## Urinary amino acids and acylcarnitines in Ndufs4 knockout versus wild-type male mice

Ndufs4 encodes an accessory subunit of mitochondrial complex I. Mice lacking it develop a progressive encephalomyopathy resembling human Leigh syndrome and usually die within about two months of birth. Urine from fasted male knockout and wild-type mice aged 45-50 days was analysed by targeted LC-MS/MS for amino acids and acylcarnitines, with values expressed per amount of creatinine.

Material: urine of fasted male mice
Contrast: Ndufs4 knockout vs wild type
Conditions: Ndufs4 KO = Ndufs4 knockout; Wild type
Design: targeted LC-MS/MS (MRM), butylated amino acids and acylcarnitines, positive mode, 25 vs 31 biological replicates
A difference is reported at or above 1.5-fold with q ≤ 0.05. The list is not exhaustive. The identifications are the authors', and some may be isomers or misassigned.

Of 44 compounds tested, 1 was higher and 21 lower in “Ndufs4 KO” than in “Wild type”.

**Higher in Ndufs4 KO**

| metabolite | factor |
| --- | --- |
| CAR 3:0 | 2.3-fold |

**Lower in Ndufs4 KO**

| metabolite | factor |
| --- | --- |
| Dimethylglycine | 9.2-fold |
| Sarcosine | 7-fold |
| cis-4-Hydroxyproline | 5.5-fold |
| Cystathionine | 3.6-fold |
| Betaine | 3.2-fold |
| GABA | 2.5-fold |
| beta-Alanine | 2.4-fold |
| Proline | 2.2-fold |
| CAR 10:0 | 2.1-fold |
| Methionine | 2.1-fold |
| Glutamine | 2-fold |
| 3-Aminoisobutanoic acid | 1.9-fold |
| 5-Hydroxylysine | 1.8-fold |
| Leucine or Isoleucine | 1.7-fold |
| Aminoadipic acid | 1.7-fold |
| 3-Methylhistidine | 1.6-fold |
| Arginine | 1.6-fold |
| 1-Methylhistidine | 1.6-fold |
| Serine | 1.5-fold |
| Citrulline | 1.5-fold |
| Glutamic acid | 1.5-fold |

The sharpest drops are in dimethylglycine and sarcosine, which with betaine (also lower) are successive intermediates of choline oxidation that feed one-carbon metabolism. Propionylcarnitine rises. Because every value is per creatinine, and the knockout mice are smaller and severely ill, differences in muscle mass, food intake or creatinine output could contribute to the general shift towards lower amino acid ratios.